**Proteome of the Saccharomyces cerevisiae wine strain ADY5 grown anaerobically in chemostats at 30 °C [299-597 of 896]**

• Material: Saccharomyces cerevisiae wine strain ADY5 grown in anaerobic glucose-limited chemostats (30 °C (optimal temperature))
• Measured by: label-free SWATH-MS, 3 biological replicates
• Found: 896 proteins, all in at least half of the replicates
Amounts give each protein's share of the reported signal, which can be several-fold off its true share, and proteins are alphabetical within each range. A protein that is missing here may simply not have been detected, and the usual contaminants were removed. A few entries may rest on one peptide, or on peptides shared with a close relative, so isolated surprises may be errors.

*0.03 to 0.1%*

| gene name | protein name |
| --- | --- |
| AIP1 | Actin-interacting protein 1 |
| ANB1 | Eukaryotic translation initiation factor 5A-2 |
| APT1 | Adenine phosphoribosyltransferase 1 |
| ATP4 | ATP synthase subunit 4, mitochondrial |
| BDH1 | (R,R)-butanediol dehydrogenase |
| BNA1 | 3-hydroxyanthranilate 3,4-dioxygenase |
| CPR6 | Peptidyl-prolyl cis-trans isomerase CPR6 |
| DED1 | ATP-dependent RNA helicase DED1 |
| ECM14 | Inactive metallocarboxypeptidase ECM14 |
| EGD2 | Nascent polypeptide-associated complex subunit alpha |
| ERG13 | Hydroxymethylglutaryl-CoA synthase |
| GAD1 | Glutamate decarboxylase |
| gag-pol | Probable RNA-directed RNA polymerase |
| GCD11 | Eukaryotic translation initiation factor 2 subunit gamma |
| GDI1 | Rab GDP-dissociation inhibitor |
| GLC7 | Serine/threonine-protein phosphatase PP1-2 |
| GLN4 | Glutamine--tRNA ligase |
| GND2 | 6-phosphogluconate dehydrogenase, decarboxylating 2 |
| GPP2 | Glycerol-1-phosphate phosphohydrolase 2 |
| GRE3 | NADPH-dependent aldose reductase GRE3 |
| GRX1 | Glutaredoxin-1 |
| GVP36 | Protein GVP36 |
| HEM2 | Delta-aminolevulinic acid dehydratase |
| HHF1 | Histone H4 |
| HNT1 | Adenosine 5'-monophosphoramidase HNT1 |
| HOM3 | Aspartokinase |
| ILS1 | Isoleucine--tRNA ligase, cytoplasmic |
| ILV1 | Threonine dehydratase, mitochondrial |
| IMD2 | Inosine-5'-monophosphate dehydrogenase 2 |
| LYS4 | Homoaconitase, mitochondrial |
| MCR1 | NADH-cytochrome b5 reductase 2 |
| MET10 | Sulfite reductase [NADPH] flavoprotein component |
| MET22 | 3'(2'),5'-bisphosphate nucleotidase |
| MET3 | Sulfate adenylyltransferase |
| MET5 | Sulfite reductase [NADPH] subunit beta |
| MLC1 | Myosin light chain 1 |
| MMF1 | Protein MMF1, mitochondrial |
| PHB2 | Prohibitin-2 |
| POL30 | Proliferating cell nuclear antigen |
| PRB1 | Cerevisin |
| PRE5 | Proteasome subunit alpha type-6 |
| PRE6 | Proteasome subunit alpha type-4 |
| PRO2 | Gamma-glutamyl phosphate reductase |
| PUP3 | Proteasome subunit beta type-3 |
| RDI1 | Rho GDP-dissociation inhibitor |
| RGI1 | Respiratory growth induced protein 1 |
| RIB3 | 3,4-dihydroxy-2-butanone 4-phosphate synthase |
| RPL16A | Large ribosomal subunit protein uL13A |
| RPL1B | Large ribosomal subunit protein uL1B |
| RPL22A | Large ribosomal subunit protein eL22A |
| RPL28 | Large ribosomal subunit protein uL15 |
| RPL35B | Large ribosomal subunit protein uL29B |
| RPS10A | Small ribosomal subunit protein eS10A |
| RPS19B | Small ribosomal subunit protein eS19B |
| RPS2 | Small ribosomal subunit protein uS5 |
| RPS21A | Small ribosomal subunit protein eS21A |
| RTC3 | Restriction of telomere capping protein 3 |
| RVB1 | RuvB-like protein 1 |
| SEC13 | Protein transport protein SEC13 |
| SEC27 | Coatomer subunit beta' |
| SFM1 | Protein arginine N-methyltransferase SFM1 |
| SOD2 | Superoxide dismutase [Mn], mitochondrial |
| SRV2 | Adenylyl cyclase-associated protein |
| SSB1 | Ribosome-associated molecular chaperone SSB1 |
| STI1 | Heat shock protein STI1 |
| SUB2 | ATP-dependent RNA helicase SUB2 |
| TFS1 | Carboxypeptidase Y inhibitor |
| TIF6 | Eukaryotic translation initiation factor 6 |
| UBA1 | Ubiquitin-activating enzyme E1 1 |
| VMA4 | V-type proton ATPase subunit E |
| YDJ1 | Mitochondrial protein import protein MAS5 |
| YMR099C | Glucose-6-phosphate 1-epimerase |
| YMR226C | NADP-dependent 3-hydroxy acid dehydrogenase |
| YPR1 | Aldehyde reductase YPR1 |

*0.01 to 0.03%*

| symbol | name |
| --- | --- |
| AAT2 | Aspartate aminotransferase, cytoplasmic |
| ABP1 | Actin-binding protein |
| ACH1 | Acetyl-CoA hydrolase |
| ACS2 | Acetyl-coenzyme A synthetase 2 |
| ADE16 | Bifunctional purine biosynthesis protein ADE16 |
| ADE8 | Phosphoribosylglycinamide formyltransferase |
| ADH2 | Alcohol dehydrogenase 2 |
| AGX1 | Alanine--glyoxylate aminotransferase 1 |
| AHA1 | Hsp90 co-chaperone AHA1 |
| AIM45 | Probable electron transfer flavoprotein subunit alpha, mitochondrial |
| ALO1 | D-arabinono-1,4-lactone oxidase |
| APE2 | Aminopeptidase 2, mitochondrial |
| ARB1 | ABC transporter ATP-binding protein ARB1 |
| ARC19 | Actin-related protein 2/3 complex subunit 4 |
| ARC35 | Actin-related protein 2/3 complex subunit 2 |
| ARG7 | Arginine biosynthesis bifunctional protein ArgJ, mitochondrial |
| ARG8 | Acetylornithine aminotransferase, mitochondrial |
| ARL1 | ADP-ribosylation factor-like protein 1 |
| ARO1 | Pentafunctional AROM polypeptide |
| ARO4 | Phospho-2-dehydro-3-deoxyheptonate aldolase, tyrosine-inhibited |
| ARP2 | Actin-related protein 2 |
| ASN2 | Asparagine synthetase [glutamine-hydrolyzing] 2 |
| ATX1 | Copper chaperone ATX1 |
| BCY1 | cAMP-dependent protein kinase regulatory subunit |
| BFR1 | Nuclear segregation protein BFR1 |
| BNA3 | Probable kynurenine--oxoglutarate transaminase BNA3 |
| BNA5 | Kynureninase |
| CAB4 | Phosphopantetheine adenylyltransferase |
| CAM1 | Elongation factor 1-gamma 1 |
| CAT2 | Carnitine O-acetyltransferase, mitochondrial |
| CBF5 | H/ACA ribonucleoprotein complex subunit CBF5 |
| CCS1 | Superoxide dismutase 1 copper chaperone |
| CCT2 | T-complex protein 1 subunit beta |
| CCT3 | T-complex protein 1 subunit gamma |
| CCT4 | T-complex protein 1 subunit delta |
| CCT6 | T-complex protein 1 subunit zeta |
| CCT7 | T-complex protein 1 subunit eta |
| CDC10 | Cell division control protein 10 |
| CDC3 | Cell division control protein 3 |
| CDC33 | Eukaryotic translation initiation factor 4E |
| CHC1 | Clathrin heavy chain |
| CIR1 | Probable electron transfer flavoprotein subunit beta |
| CIT2 | Citrate synthase, peroxisomal |
| CLU1 | Clustered mitochondria protein 1 |
| CMK1 | Calcium/calmodulin-dependent protein kinase I |
| CPR5 | Peptidyl-prolyl cis-trans isomerase D |
| CPS1 | Carboxypeptidase S |
| DLD2 | D-2-hydroxyglutarate--pyruvate transhydrogenase DLD2 |
| DNM1 | Dynamin-related protein DNM1 |
| DOA1 | Protein DOA1 |
| DYS1 | Deoxyhypusine synthase |
| ECM33 | Cell wall protein ECM33 |
| ECM4 | Glutathione S-transferase omega-like 2 |
| EIS1 | Eisosome protein 1 |
| ELP2 | Elongator complex protein 2 |
| EMP24 | Endosomal protein P24B |
| ERG2 | C-8 sterol isomerase ERG2 |
| ERG25 | C-4 methylsterol oxidase ERG25 |
| ERG26 | Sterol-4-alpha-carboxylate 3-dehydrogenase ERG26, decarboxylating |
| ERG9 | Squalene synthase ERG9 |
| ERV14 | ER-derived vesicles protein ERV14 |
| ERV25 | Endoplasmic reticulum vesicle protein 25 |
| FAA1 | Long-chain-fatty-acid--CoA ligase 1 |
| FAA4 | Long-chain-fatty-acid--CoA ligase 4 |
| FMP52 | Protein FMP52, mitochondrial |
| FRS2 | Phenylalanine--tRNA ligase alpha subunit |
| FSH1 | Family of serine hydrolases 1 |
| FUM1 | Fumarate hydratase, mitochondrial |
| FUR1 | Uracil phosphoribosyltransferase |
| GAS5 | 1,3-beta-glucanosyltransferase GAS5 |
| GCY1 | Glycerol 2-dehydrogenase (NADP(+)) |
| GDH3 | NADP-specific glutamate dehydrogenase 2 |
| GLC3 | 1,4-alpha-glucan-branching enzyme |
| GLR1 | Glutathione reductase |
| GNA1 | Glucosamine 6-phosphate N-acetyltransferase |
| GOR1 | Glyoxylate reductase 1 |
| GPD1 | Glycerol-3-phosphate dehydrogenase [NAD(+)] 1 |
| GPD2 | Glycerol-3-phosphate dehydrogenase [NAD(+)] 2, mitochondrial |
| GPM2 | Phosphoglycerate mutase 2 |
| GRX2 | Glutaredoxin-2 |
| GSY1 | Glycogen [starch] synthase isoform 1 |
| GSY2 | Glycogen [starch] synthase isoform 2 |
| GTT1 | Glutathione S-transferase 1 |
| HEM15 | Ferrochelatase, mitochondrial |
| HIS1 | ATP phosphoribosyltransferase |
| HIS3 | Imidazoleglycerol-phosphate dehydratase |
| HIS7 | Imidazole glycerol phosphate synthase hisHF |
| HSP12 | 12 kDa heat shock protein |
| HUB1 | Ubiquitin-like modifier HUB1 |
| HYR1 | Glutathione peroxidase-like peroxiredoxin HYR1 |
| IDI1 | Isopentenyl-diphosphate delta-isomerase |
| IMA1 | Oligo-1,6-glucosidase IMA1 |
| INO1 | Inositol-3-phosphate synthase |
| KAP123 | Importin subunit beta-4 |
| KES1 | Oxysterol-binding protein homolog 4 |
| KGD2 | Dihydrolipoyllysine-residue succinyltransferase component of 2-oxoglutarate dehydrogenase complex, mitochondrial |
| KRS1 | Lysine--tRNA ligase, cytoplasmic |
| KTR1 | Alpha-1,2 mannosyltransferase KTR1 |
| LAP3 | Cysteine proteinase 1, mitochondrial |
| LEU1 | 3-isopropylmalate dehydratase |
| LYS1 | Saccharopine dehydrogenase [NAD(+), L-lysine-forming] |
| LYS20 | Homocitrate synthase, cytosolic isozyme |
| LYS21 | Homocitrate synthase, mitochondrial |
| MAL12 | Alpha-glucosidase MAL12 |
| MAM33 | Mitochondrial acidic protein MAM33 |
| MDH3 | Malate dehydrogenase, peroxisomal |
| MET14 | Adenylyl-sulfate kinase |
| MKT1 | Post-transcriptional regulator MKT1 |
| MNP1 | Large ribosomal subunit protein bL12m |
| MPM1 | Mitochondrial peculiar membrane protein 1 |
| MRP8 | Uncharacterized protein MRP8 |
| MTC1 | Maintenance of telomere capping protein 1 |
| MTD1 | Methylenetetrahydrofolate dehydrogenase [NAD(+)] |
| MVD1 | Diphosphomevalonate decarboxylase |
| MXR1 | Peptide methionine sulfoxide reductase |
| NAP1 | Nucleosome assembly protein |
| NFS1 | Cysteine desulfurase, mitochondrial |
| NIF3 | NGG1-interacting factor 3 |
| NIP1 | Eukaryotic translation initiation factor 3 subunit C |
| NMD3 | 60S ribosomal export protein NMD3 |
| NNR1 | NAD(P)H-hydrate epimerase |
| NNR2 | ATP-dependent (S)-NAD(P)H-hydrate dehydratase |
| NOP1 | rRNA 2'-O-methyltransferase fibrillarin |
| NQM1 | Transaldolase NQM1 |
| NTF2 | Nuclear transport factor 2 |
| NTH1 | Cytosolic neutral trehalase |
| OLE1 | Acyl-CoA desaturase 1 |
| OM45 | Mitochondrial outer membrane protein OM45 |
| PDH1 | Probable 2-methylcitrate dehydratase |
| PHB1 | Prohibitin-1 |
| PNP1 | Purine nucleoside phosphorylase |
| POX1 | Acyl-coenzyme A oxidase |
| PRC1 | Carboxypeptidase Y |
| PRE10 | Probable proteasome subunit alpha type-7 |
| PRE2 | Proteasome subunit beta type-5 |
| PRE8 | Proteasome subunit alpha type-2 |
| PRE9 | Proteasome subunit alpha type-3 |
| PRO3 | Pyrroline-5-carboxylate reductase |
| PRS2 | Ribose-phosphate pyrophosphokinase 2 |
| PRT1 | Eukaryotic translation initiation factor 3 subunit B |
| PUP2 | Proteasome subunit alpha type-5 |
| RHO1 | GTP-binding protein RHO1 |
| RHO3 | GTP-binding protein RHO3 |
| RIM1 | Single-stranded DNA-binding protein RIM1, mitochondrial |
| RNA1 | Ran GTPase-activating protein 1 |
| RPB9 | DNA-directed RNA polymerase II subunit RPB9 |
| RPE1 | Ribulose-phosphate 3-epimerase |
| RPL15A | Large ribosomal subunit protein eL15A |
| RPL19B | Large ribosomal subunit protein eL19 |
| RPL32 | Large ribosomal subunit protein eL32 |
| RPL33A | Large ribosomal subunit protein eL33A |
| RPL38 | Large ribosomal subunit protein eL38 |
| RPL43B | Large ribosomal subunit protein eL43B |
| RPN1 | 26S proteasome regulatory subunit RPN1 |
| RPN10 | 26S proteasome regulatory subunit RPN10 |
| RPN11 | Ubiquitin carboxyl-terminal hydrolase RPN11 |
| RPS1A | Small ribosomal subunit protein eS1A |
| RPS1B | Small ribosomal subunit protein eS1B |
| RPS27B | Small ribosomal subunit protein eS27B |
| RPS9B | Small ribosomal subunit protein uS4B |
| RPT5 | 26S proteasome regulatory subunit 6A |
| RPT6 | 26S proteasome regulatory subunit 8 homolog |
| RVB2 | RuvB-like protein 2 |
| SAM1 | S-adenosylmethionine synthase 1 |
| SBP1 | Single-stranded nucleic acid-binding protein |
| SDH3 | Succinate dehydrogenase [ubiquinone] cytochrome b subunit, mitochondrial |
| SEC23 | Protein transport protein SEC23 |
| SEC24 | Protein transport protein SEC24 |
| SEC61 | Protein transport protein SEC61 |
| SER33 | D-3-phosphoglycerate dehydrogenase 2 |
| SGT2 | Small glutamine-rich tetratricopeptide repeat-containing protein 2 |
| SHM1 | Serine hydroxymethyltransferase, mitochondrial |
| SMD3 | Small nuclear ribonucleoprotein Sm D3 |
| SNU13 | 13 kDa ribonucleoprotein-associated protein |
| SSA3 | Heat shock protein SSA3 |
| STO1 | Nuclear cap-binding protein complex subunit 1 |
| SUI1 | Eukaryotic translation initiation factor eIF-1 |
| SUI2 | Eukaryotic translation initiation factor 2 subunit alpha |
| SUP35 | Eukaryotic peptide chain release factor GTP-binding subunit |
| SUP45 | Eukaryotic peptide chain release factor subunit 1 |
| THR1 | Homoserine kinase |
| TIF3 | Eukaryotic translation initiation factor 4B |
| TIF5 | Eukaryotic translation initiation factor 5 |
| TIM44 | Mitochondrial import inner membrane translocase subunit TIM44 |
| TOM70 | Mitochondrial import receptor subunit TOM70 |
| TRX1 | Thioredoxin-1 |
| TUM1 | Thiosulfate sulfurtransferase TUM1 |
| TUP1 | General transcriptional corepressor TUP1 |
| UGA1 | 4-aminobutyrate aminotransferase |
| URA3 | Orotidine 5'-phosphate decarboxylase |
| VMA13 | V-type proton ATPase subunit H |
| VMA3 | V-type proton ATPase subunit c |
| VMA6 | V-type proton ATPase subunit d |
| VPH1 | V-type proton ATPase subunit a, vacuolar isoform |
| VPS1 | Vacuolar protein sorting-associated protein 1 |
| WBP1 | Dolichyl-diphosphooligosaccharide--protein glycosyltransferase subunit WBP1 |
| WRS1 | Tryptophan--tRNA ligase, cytoplasmic |
| YAR1 | Ankyrin repeat-containing protein YAR1 |
| YCR090C | UPF0587 protein YCR090C |
| YDL086W | Putative carboxymethylenebutenolidase |
| YDR391C | Uncharacterized protein YDR391C |
| YER156C | MYG1 protein YER156C |
| YJL068C | S-formylglutathione hydrolase |
| YJR096W | Uncharacterized oxidoreductase YJR096W |
| YML079W | Uncharacterized protein YML079W |
| YMR027W | Damage-control phosphatase YMR027W |
| YMR196W | Uncharacterized protein YMR196W |
| YMR315W | Uncharacterized protein YMR315W |
| YPD1 | Phosphorelay intermediate protein YPD1 |
| YRB1 | Ran-specific GTPase-activating protein 1 |
| YUH1 | Ubiquitin carboxyl-terminal hydrolase YUH1 |
| ZPR1 | Zinc finger chaperone ZPR1 |
| ZUO1 | Zuotin |

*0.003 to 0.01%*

| gene name | name |
| --- | --- |
| ALT1 | Alanine aminotransferase, mitochondrial |
| AMS1 | Alpha-mannosidase |
| ARO2 | Chorismate synthase ARO2 |
| ARP3 | Actin-related protein 3 |
| AYR1 | NADPH-dependent 1-acyldihydroxyacetone phosphate reductase |
| CBR1 | NADH-cytochrome b5 reductase 1 |
| DED81 | Asparagine--tRNA ligase, cytoplasmic |
| EMC2 | ER membrane protein complex subunit 2 |
| FRA1 | Putative Xaa-Pro aminopeptidase FRA1 |
| HEM1 | 5-aminolevulinate synthase, mitochondrial |
| RAD23 | UV excision repair protein RAD23 |
| URA4 | Dihydroorotase |